JEQ12_003136 – Phospholipase D2, Ovis aries [A0A836A7J2]

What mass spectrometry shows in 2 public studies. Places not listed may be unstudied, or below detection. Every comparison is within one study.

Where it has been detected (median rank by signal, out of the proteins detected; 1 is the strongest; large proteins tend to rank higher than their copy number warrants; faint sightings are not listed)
liver | #1000 of 4800 (1 study)

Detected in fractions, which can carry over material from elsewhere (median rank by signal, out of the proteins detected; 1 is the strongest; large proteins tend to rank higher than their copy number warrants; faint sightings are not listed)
amniotic epithelial cells, microvesicle-depleted culture medium | #120 of 2100 (1 study)
amniotic epithelial cells, culture medium | #360 of 2400 (1 study)